**Zea mays aos2 (Cytochrome P450 CYP74A19)**

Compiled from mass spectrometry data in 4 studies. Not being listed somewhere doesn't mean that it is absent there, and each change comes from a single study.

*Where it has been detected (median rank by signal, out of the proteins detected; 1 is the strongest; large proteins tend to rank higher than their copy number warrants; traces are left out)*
* root	#220 of 1600 (2 studies, 97 to 350)
* callus	#620 of 1400 (1 study)
* root (Zea mays with Herbaspirillum seropedicae)	#690 of 1000 (1 study)

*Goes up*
* callus induced in culture from immature zygotic embryos of maize Tuxpeño VS-535 vs immature zygotic embryos of maize Tuxpeño VS-535; callus induced from immature embryo (one month) vs immature embryo: quantified only in Callus from immature (n=3)
* mature zygotic embryos of maize Tuxpeño VS-535 vs immature zygotic embryos of maize Tuxpeño VS-535; mature embryo vs immature embryo: quantified only in Mature embryo (n=3)